# Gluconacetobacter diazotrophicus GDI3713, Putative TonB-dependent receptor

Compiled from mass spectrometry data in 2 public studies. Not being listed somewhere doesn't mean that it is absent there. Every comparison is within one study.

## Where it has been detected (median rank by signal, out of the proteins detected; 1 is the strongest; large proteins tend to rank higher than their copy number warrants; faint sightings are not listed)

- cultured cells	#210 of 690 (1 study)

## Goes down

- 2.5 mM CoCl2 vs untreated — Gluconacetobacter diazotrophicus PAL5 cells grown to exponential phase — 3.1-fold (n=3)
- 3.5 mM zinc chloride (12 h) vs untreated — Gluconacetobacter diazotrophicus PAL5 cell cultures — 4-fold (n=3)